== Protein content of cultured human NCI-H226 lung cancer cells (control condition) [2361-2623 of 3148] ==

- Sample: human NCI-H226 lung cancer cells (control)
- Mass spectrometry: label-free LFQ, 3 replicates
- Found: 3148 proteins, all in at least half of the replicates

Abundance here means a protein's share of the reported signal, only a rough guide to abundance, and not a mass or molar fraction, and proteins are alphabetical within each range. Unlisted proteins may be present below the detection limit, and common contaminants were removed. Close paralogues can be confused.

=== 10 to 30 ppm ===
{"symbol": "ABCB6", "name": "ATP-binding cassette sub-family B member 6"}
{"symbol": "ABCF3", "name": "ATP-binding cassette sub-family F member 3"}
{"symbol": "ABHD10", "name": "Palmitoyl-protein thioesterase ABHD10, mitochondrial"}
{"symbol": "ABHD12", "name": "Lysophosphatidylserine lipase ABHD12"}
{"symbol": "ABHD14B", "name": "Putative protein-lysine deacylase ABHD14B"}
{"symbol": "ACOX1", "name": "Peroxisomal acyl-coenzyme A oxidase 1"}
{"symbol": "ACSS2", "name": "Acetyl-coenzyme A synthetase, cytoplasmic"}
{"symbol": "ADAM17", "name": "Disintegrin and metalloproteinase domain-containing protein 17"}
{"symbol": "ALAD", "name": "Delta-aminolevulinic acid dehydratase"}
{"symbol": "ALDH3A2", "name": "Aldehyde dehydrogenase family 3 member A2"}
{"symbol": "AP2S1", "name": "AP-2 complex subunit sigma"}
{"symbol": "APIP", "name": "Methylthioribulose-1-phosphate dehydratase"}
{"symbol": "ARAP1", "name": "Arf-GAP with Rho-GAP domain, ANK repeat and PH domain-containing protein 1"}
{"symbol": "ARFGAP3", "name": "ADP-ribosylation factor GTPase-activating protein 3"}
{"symbol": "ARFGEF1", "name": "Brefeldin A-inhibited guanine nucleotide-exchange protein 1"}
{"symbol": "ARMC1", "name": "Armadillo repeat-containing protein 1"}
{"symbol": "ARPP19", "name": "cAMP-regulated phosphoprotein 19"}
{"symbol": "ASAP1", "name": "Arf-GAP with SH3 domain, ANK repeat and PH domain-containing protein 1"}
{"symbol": "ASCC3", "name": "Activating signal cointegrator 1 complex subunit 3"}
{"symbol": "BCAS2", "name": "Pre-mRNA-splicing factor SPF27"}
{"symbol": "BOP1", "name": "Ribosome biogenesis protein BOP1"}
{"symbol": "BPNT2", "name": "Golgi-resident adenosine 3',5'-bisphosphate 3'-phosphatase"}
{"symbol": "C1orf122", "name": "Uncharacterized protein C1orf122"}
{"symbol": "CCDC12", "name": "Coiled-coil domain-containing protein 12"}
{"symbol": "CCDC50", "name": "Coiled-coil domain-containing protein 50"}
{"symbol": "CDK18", "name": "Cyclin-dependent kinase 18"}
{"symbol": "CDK4", "name": "Cyclin-dependent kinase 4"}
{"symbol": "CEBPD", "name": "CCAAT/enhancer-binding protein delta"}
{"symbol": "CFAP20", "name": "Cilia- and flagella-associated protein 20"}
{"symbol": "CHERP", "name": "Calcium homeostasis endoplasmic reticulum protein"}
{"symbol": "CHID1", "name": "Chitinase domain-containing protein 1"}
{"symbol": "CIAO2B", "name": "Cytosolic iron-sulfur assembly component 2B"}
{"symbol": "CMPK2", "name": "UMP-CMP kinase 2, mitochondrial"}
{"symbol": "COMMD3", "name": "COMM domain-containing protein 3"}
{"symbol": "COMMD8", "name": "COMM domain-containing protein 8"}
{"symbol": "COPS7B", "name": "COP9 signalosome complex subunit 7b"}
{"symbol": "CORO7", "name": "Coronin-7"}
{"symbol": "CPSF2", "name": "Cleavage and polyadenylation specificity factor subunit 2"}
{"symbol": "CPSF3", "name": "Cleavage and polyadenylation specificity factor subunit 3"}
{"symbol": "CRKL", "name": "Crk-like protein"}
{"symbol": "CSTF1", "name": "Cleavage stimulation factor subunit 1"}
{"symbol": "CSTF3", "name": "Cleavage stimulation factor subunit 3"}
{"symbol": "CTNNBL1", "name": "Beta-catenin-like protein 1"}
{"symbol": "CUL2", "name": "Cullin-2"}
{"symbol": "CWC15", "name": "Spliceosome-associated protein CWC15 homolog"}
{"symbol": "CWF19L1", "name": "CWF19-like protein 1"}
{"symbol": "CYP24A1", "name": "1,25-dihydroxyvitamin D(3) 24-hydroxylase, mitochondrial"}
{"symbol": "DAG1", "name": "Dystroglycan 1"}
{"symbol": "DAP3", "name": "Small ribosomal subunit protein mS29"}
{"symbol": "DCK", "name": "Deoxycytidine kinase"}
{"symbol": "DCTPP1", "name": "dCTP pyrophosphatase 1"}
{"symbol": "DCUN1D1", "name": "DCN1-like protein 1"}
{"symbol": "DDX47", "name": "Probable ATP-dependent RNA helicase DDX47"}
{"symbol": "DHFR", "name": "Dihydrofolate reductase"}
{"symbol": "DHPS", "name": "Deoxyhypusine synthase"}
{"symbol": "DHRS4", "name": "Dehydrogenase/reductase SDR family member 4"}
{"symbol": "DHX36", "name": "ATP-dependent DNA/RNA helicase DHX36"}
{"symbol": "DIABLO", "name": "Diablo IAP-binding mitochondrial protein"}
{"symbol": "DNAJC19", "name": "Mitochondrial import inner membrane translocase subunit TIM14"}
{"symbol": "DNMT1", "name": "DNA (cytosine-5)-methyltransferase 1"}
{"symbol": "DNTTIP2", "name": "Deoxynucleotidyltransferase terminal-interacting protein 2"}
{"symbol": "DPM1", "name": "Dolichol-phosphate mannosyltransferase subunit 1"}
{"symbol": "DR1", "name": "Protein Dr1"}
{"symbol": "DRG2", "name": "Developmentally-regulated GTP-binding protein 2"}
{"symbol": "DTX3L", "name": "E3 ubiquitin-protein ligase DTX3L"}
{"symbol": "EDC3", "name": "Enhancer of mRNA-decapping protein 3"}
{"symbol": "EFEMP1", "name": "EGF-containing fibulin-like extracellular matrix protein 1"}
{"symbol": "EHD4", "name": "EH domain-containing protein 4"}
{"symbol": "ELOVL5", "name": "Very long chain fatty acid elongase 5"}
{"symbol": "ENY2", "name": "Transcription and mRNA export factor ENY2"}
{"symbol": "EPDR1", "name": "Mammalian ependymin-related protein 1"}
{"symbol": "ERLEC1", "name": "Endoplasmic reticulum lectin 1"}
{"symbol": "EXOC8", "name": "Exocyst complex component 8"}
{"symbol": "FADD", "name": "FAS-associated death domain protein"}
{"symbol": "FAF1", "name": "FAS-associated factor 1"}
{"symbol": "FAHD2A/FAHD2B", "name": "Oxaloacetate tautomerase FAHD2A, mitochondrial"}
{"symbol": "FAM114A2", "name": "Protein FAM114A2"}
{"symbol": "FAS", "name": "Tumor necrosis factor receptor superfamily member 6"}
{"symbol": "GATAD2B", "name": "Transcriptional repressor p66-beta"}
{"symbol": "GGCX", "name": "Vitamin K-dependent gamma-carboxylase"}
{"symbol": "GNL1", "name": "Guanine nucleotide-binding protein-like 1"}
{"symbol": "GOLGA1", "name": "Golgin subfamily A member 1"}
{"symbol": "GOLIM4", "name": "Golgi integral membrane protein 4"}
{"symbol": "GOPC", "name": "Golgi-associated PDZ and coiled-coil motif-containing protein"}
{"symbol": "GOSR1", "name": "Golgi SNAP receptor complex member 1"}
{"symbol": "GPKOW", "name": "G-patch domain and KOW motifs-containing protein"}
{"symbol": "GSK3A", "name": "Glycogen synthase kinase-3 alpha"}
{"symbol": "GUK1", "name": "Guanylate kinase"}
{"symbol": "HDHD2", "name": "Haloacid dehalogenase-like hydrolase domain-containing protein 2"}
{"symbol": "HELZ2", "name": "3'-5' exoribonuclease HELZ2"}
{"symbol": "HERC4", "name": "Probable E3 ubiquitin-protein ligase HERC4"}
{"symbol": "HMBS", "name": "Porphobilinogen deaminase"}
{"symbol": "HMGCL", "name": "Hydroxymethylglutaryl-CoA lyase, mitochondrial"}
{"symbol": "IFITM1/IFITM2/IFITM3", "name": "Interferon-induced transmembrane protein 1"}
{"symbol": "IFNGR1", "name": "Interferon gamma receptor 1"}
{"symbol": "IK", "name": "Protein Red"}
{"symbol": "IKBKG", "name": "NF-kappa-B essential modulator"}
{"symbol": "ILKAP", "name": "Integrin-linked kinase-associated serine/threonine phosphatase 2C"}
{"symbol": "IRAK1", "name": "Interleukin-1 receptor-associated kinase 1"}
{"symbol": "ITGA5", "name": "Integrin alpha-5"}
{"symbol": "KDSR", "name": "3-ketodihydrosphingosine reductase"}
{"symbol": "KGD4", "name": "Alpha-ketoglutarate dehydrogenase component 4"}
{"symbol": "KLC1", "name": "Kinesin light chain 1"}
{"symbol": "KRR1", "name": "KRR1 small subunit processome component homolog"}
{"symbol": "LANCL2", "name": "LanC-like protein 2"}
{"symbol": "LAPTM4A", "name": "Lysosomal-associated transmembrane protein 4A"}
{"symbol": "LBR", "name": "Delta(14)-sterol reductase LBR"}
{"symbol": "LEMD2", "name": "LEM domain-containing protein 2"}
{"symbol": "LLGL1", "name": "Lethal(2) giant larvae protein homolog 1"}
{"symbol": "LRP10", "name": "Low-density lipoprotein receptor-related protein 10"}
{"symbol": "MAPK14", "name": "Mitogen-activated protein kinase 14"}
{"symbol": "MARCHF5", "name": "E3 ubiquitin-protein ligase MARCHF5"}
{"symbol": "MCCC1", "name": "Methylcrotonoyl-CoA carboxylase subunit alpha, mitochondrial"}
{"symbol": "MCU", "name": "Calcium uniporter protein, mitochondrial"}
{"symbol": "MDK", "name": "Midkine"}
{"symbol": "ME3", "name": "NADP-dependent malic enzyme, mitochondrial"}
{"symbol": "MEST", "name": "Mesoderm-specific transcript homolog protein"}
{"symbol": "MFAP1", "name": "Microfibrillar-associated protein 1"}
{"symbol": "MFF", "name": "Mitochondrial fission factor"}
{"symbol": "MGLL", "name": "Monoglyceride lipase"}
{"symbol": "MMGT1", "name": "ER membrane protein complex subunit 5"}
{"symbol": "MPDU1", "name": "Mannose-P-dolichol utilization defect 1 protein"}
{"symbol": "MPDZ", "name": "Multiple PDZ domain protein"}
{"symbol": "MPG", "name": "DNA-3-methyladenine glycosylase"}
{"symbol": "MRI1", "name": "Methylthioribose-1-phosphate isomerase"}
{"symbol": "MRPL1", "name": "Large ribosomal subunit protein uL1m"}
{"symbol": "MRPL13", "name": "Large ribosomal subunit protein uL13m"}
{"symbol": "MRPL21", "name": "Large ribosomal subunit protein bL21m"}
{"symbol": "MRPL23", "name": "Large ribosomal subunit protein uL23m"}
{"symbol": "MRPL43", "name": "Large ribosomal subunit protein mL43"}
{"symbol": "MRPL47", "name": "Large ribosomal subunit protein uL29m"}
{"symbol": "MRPS22", "name": "Small ribosomal subunit protein mS22"}
{"symbol": "MRPS27", "name": "Small ribosomal subunit protein mS27"}
{"symbol": "MRPS30", "name": "Large ribosomal subunit protein mL65"}
{"symbol": "MRPS35", "name": "Small ribosomal subunit protein mS35"}
{"symbol": "MSH6", "name": "DNA mismatch repair protein Msh6"}
{"symbol": "MTA3", "name": "Metastasis-associated protein MTA3"}
{"symbol": "MTHFS", "name": "5-formyltetrahydrofolate cyclo-ligase"}
{"symbol": "MTSS2", "name": "Protein MTSS 2"}
{"symbol": "MTX2", "name": "Metaxin-2"}
{"symbol": "MYO18A", "name": "Unconventional myosin-XVIIIa"}
{"symbol": "MYO9B", "name": "Unconventional myosin-IXb"}
{"symbol": "MYRF", "name": "Myelin regulatory factor"}
{"symbol": "NAA25", "name": "N-alpha-acetyltransferase 25, NatB auxiliary subunit"}
{"symbol": "NADK2", "name": "NAD kinase 2, mitochondrial"}
{"symbol": "NAV3", "name": "Neuron navigator 3"}
{"symbol": "NDUFA2", "name": "NADH dehydrogenase [ubiquinone] 1 alpha subcomplex subunit 2"}
{"symbol": "NDUFB5", "name": "NADH dehydrogenase [ubiquinone] 1 beta subcomplex subunit 5, mitochondrial"}
{"symbol": "NDUFS7", "name": "NADH dehydrogenase [ubiquinone] iron-sulfur protein 7, mitochondrial"}
{"symbol": "NDUFS8", "name": "NADH dehydrogenase [ubiquinone] iron-sulfur protein 8, mitochondrial"}
{"symbol": "NDUFV2", "name": "NADH dehydrogenase [ubiquinone] flavoprotein 2, mitochondrial"}
{"symbol": "NEMF", "name": "Ribosome quality control complex subunit NEMF"}
{"symbol": "NEU1", "name": "Sialidase-1"}
{"symbol": "NFIC", "name": "Nuclear factor 1 C-type"}
{"symbol": "NIPSNAP3A", "name": "Protein NipSnap homolog 3A"}
{"symbol": "NLE1", "name": "Notchless protein homolog 1"}
{"symbol": "NME3", "name": "Nucleoside diphosphate kinase 3"}
{"symbol": "NOC4L", "name": "Nucleolar complex protein 4 homolog"}
{"symbol": "NUP107", "name": "Nuclear pore complex protein Nup107"}
{"symbol": "NUP160", "name": "Nuclear pore complex protein Nup160"}
{"symbol": "NUP43", "name": "Nucleoporin Nup43"}
{"symbol": "NXF1", "name": "Nuclear RNA export factor 1"}
{"symbol": "PACS1", "name": "Phosphofurin acidic cluster sorting protein 1"}
{"symbol": "PCID2", "name": "PCI domain-containing protein 2"}
{"symbol": "PDS5B", "name": "Sister chromatid cohesion protein PDS5 homolog B"}
{"symbol": "PHIP", "name": "PH-interacting protein"}
{"symbol": "PI4K2A", "name": "Phosphatidylinositol 4-kinase type 2-alpha"}
{"symbol": "PNPLA6", "name": "Patatin-like phospholipase domain-containing protein 6"}
{"symbol": "POFUT2", "name": "GDP-fucose protein O-fucosyltransferase 2"}
{"symbol": "POLR1A", "name": "DNA-directed RNA polymerase I subunit RPA1"}
{"symbol": "POLR2A", "name": "DNA-directed RNA polymerase II subunit RPB1"}
{"symbol": "POP1", "name": "Ribonucleases P/MRP protein subunit POP1"}
{"symbol": "PPIG", "name": "Peptidyl-prolyl cis-trans isomerase G"}
{"symbol": "PPIL3", "name": "Peptidyl-prolyl cis-trans isomerase-like 3"}
{"symbol": "PPP4R2", "name": "Serine/threonine-protein phosphatase 4 regulatory subunit 2"}
{"symbol": "PPP6R3", "name": "Serine/threonine-protein phosphatase 6 regulatory subunit 3"}
{"symbol": "PREB", "name": "Guanine nucleotide-exchange factor SEC12"}
{"symbol": "PRKAR1B", "name": "cAMP-dependent protein kinase type I-beta regulatory subunit"}
{"symbol": "PROSER2", "name": "Proline and serine-rich protein 2"}
{"symbol": "PRPF3", "name": "U4/U6 small nuclear ribonucleoprotein Prp3"}
{"symbol": "PSPH", "name": "Phosphoserine phosphatase"}
{"symbol": "PTPN23", "name": "Tyrosine-protein phosphatase non-receptor type 23"}
{"symbol": "PTRH2", "name": "Peptidyl-tRNA hydrolase 2, mitochondrial"}
{"symbol": "PWP2", "name": "Periodic tryptophan protein 2 homolog"}
{"symbol": "PXK", "name": "PX domain-containing protein kinase-like protein"}
{"symbol": "QSOX2", "name": "Sulfhydryl oxidase 2"}
{"symbol": "RAB27A", "name": "Ras-related protein Rab-27A"}
{"symbol": "RAB34", "name": "Ras-related protein Rab-34"}
{"symbol": "RAB3GAP2", "name": "Rab3 GTPase-activating protein non-catalytic subunit"}
{"symbol": "RAB9A", "name": "Ras-related protein Rab-9A"}
{"symbol": "RABAC1", "name": "Prenylated Rab acceptor protein 1"}
{"symbol": "RALA", "name": "Ras-related protein Ral-A"}
{"symbol": "RBM15", "name": "RNA-binding protein 15"}
{"symbol": "RBM26", "name": "RNA-binding protein 26"}
{"symbol": "RBM42", "name": "RNA-binding protein 42"}
{"symbol": "RCL1", "name": "RNA 3'-terminal phosphate cyclase-like protein"}
{"symbol": "RETSAT", "name": "All-trans-retinol 13,14-reductase"}
{"symbol": "RFC4", "name": "Replication factor C subunit 4"}
{"symbol": "RHOT2", "name": "Mitochondrial Rho GTPase 2"}
{"symbol": "RIMOC1", "name": "RAB7A-interacting MON1-CCZ1 complex subunit 1"}
{"symbol": "RMDN1", "name": "Regulator of microtubule dynamics protein 1"}
{"symbol": "RNMT", "name": "mRNA cap guanine-N(7) methyltransferase"}
{"symbol": "RPAP3", "name": "RNA polymerase II-associated protein 3"}
{"symbol": "RPL36A", "name": "Large ribosomal subunit protein eL42"}
{"symbol": "RRP15", "name": "RRP15-like protein"}
{"symbol": "SAMM50", "name": "Sorting and assembly machinery component 50 homolog"}
{"symbol": "SCAF11", "name": "Protein SCAF11"}
{"symbol": "SCAF4", "name": "SR-related and CTD-associated factor 4"}
{"symbol": "SCAMP4", "name": "Secretory carrier-associated membrane protein 4"}
{"symbol": "SEMA3C", "name": "Semaphorin-3C"}
{"symbol": "SERINC1", "name": "Serine incorporator 1"}
{"symbol": "SF3B4", "name": "Splicing factor 3B subunit 4"}
{"symbol": "SH3GLB2", "name": "Endophilin-B2"}
{"symbol": "SHC1", "name": "SHC-transforming protein 1"}
{"symbol": "SHMT1", "name": "Serine hydroxymethyltransferase, cytosolic"}
{"symbol": "SLC35B2", "name": "Adenosine 3'-phospho 5'-phosphosulfate transporter 1"}
{"symbol": "SMARCB1", "name": "SWI/SNF-related matrix-associated actin-dependent regulator of chromatin subfamily B member 1"}
{"symbol": "SNX9", "name": "Sorting nexin-9"}
{"symbol": "STAMBP", "name": "STAM-binding protein"}
{"symbol": "STAT6", "name": "Signal transducer and activator of transcription 6"}
{"symbol": "STAU2", "name": "Double-stranded RNA-binding protein Staufen homolog 2"}
{"symbol": "STRN3", "name": "Striatin-3"}
{"symbol": "STX5", "name": "Syntaxin-5"}
{"symbol": "STXBP3", "name": "Syntaxin-binding protein 3"}
{"symbol": "SURF6", "name": "Surfeit locus protein 6"}
{"symbol": "SYNGR2", "name": "Synaptogyrin-2"}
{"symbol": "SYNPO2L", "name": "Synaptopodin 2-like protein"}
{"symbol": "TACO1", "name": "Translational activator of cytochrome c oxidase 1"}
{"symbol": "TBC1D2", "name": "TBC1 domain family member 2A"}
{"symbol": "TBC1D23", "name": "TBC1 domain family member 23"}
{"symbol": "TBCE", "name": "Tubulin-specific chaperone E"}
{"symbol": "TBL1XR1", "name": "F-box-like/WD repeat-containing protein TBL1XR1"}
{"symbol": "TCAF1", "name": "TRPM8 channel-associated factor 1"}
{"symbol": "TCEAL3/TCEAL5/TCEAL6", "name": "Transcription elongation factor A protein-like 3"}
{"symbol": "TEX264", "name": "Testis-expressed protein 264"}
{"symbol": "THBS3", "name": "Thrombospondin-3"}
{"symbol": "THUMPD3", "name": "tRNA (guanine(6)-N(2))-methyltransferase THUMP3"}
{"symbol": "TMEM126A", "name": "Transmembrane protein 126A"}
{"symbol": "TMEM30A", "name": "Cell cycle control protein 50A"}
{"symbol": "TMEM9", "name": "Proton-transporting V-type ATPase complex assembly regulator TMEM9"}
{"symbol": "TOMM6", "name": "Mitochondrial import receptor subunit TOM6 homolog"}
{"symbol": "TOP2B", "name": "DNA topoisomerase 2-beta"}
{"symbol": "TRAPPC3", "name": "Trafficking protein particle complex subunit 3"}
{"symbol": "TRIP13", "name": "Pachytene checkpoint protein 2 homolog"}
{"symbol": "TRMT1", "name": "tRNA (guanine(26)-N(2))-dimethyltransferase"}
{"symbol": "TSG101", "name": "Tumor susceptibility gene 101 protein"}
{"symbol": "TXNDC9", "name": "Thioredoxin domain-containing protein 9"}
{"symbol": "TYMS", "name": "Thymidylate synthase"}
{"symbol": "UCK2", "name": "Uridine-cytidine kinase 2"}
{"symbol": "UFC1", "name": "Ubiquitin-fold modifier-conjugating enzyme 1"}
{"symbol": "UFSP2", "name": "Ufm1-specific protease 2"}
{"symbol": "UMPS", "name": "Uridine 5'-monophosphate synthase"}
{"symbol": "UQCRQ", "name": "Cytochrome b-c1 complex subunit 8"}
{"symbol": "USP39", "name": "Ubiquitin carboxyl-terminal hydrolase 39"}
{"symbol": "WASHC5", "name": "WASH complex subunit 5"}
{"symbol": "WDR75", "name": "WD repeat-containing protein 75"}
{"symbol": "WFS1", "name": "Wolframin"}
{"symbol": "WNK1", "name": "Serine/threonine-protein kinase WNK1"}
{"symbol": "YIF1A", "name": "Protein YIF1A"}
{"symbol": "YME1L1", "name": "ATP-dependent zinc metalloprotease YME1L1"}
{"symbol": "ZC3H4", "name": "Zinc finger CCCH domain-containing protein 4"}
{"symbol": "ZFPL1", "name": "Zinc finger protein-like 1"}
{"symbol": "ZW10", "name": "Centromere/kinetochore protein zw10 homolog"}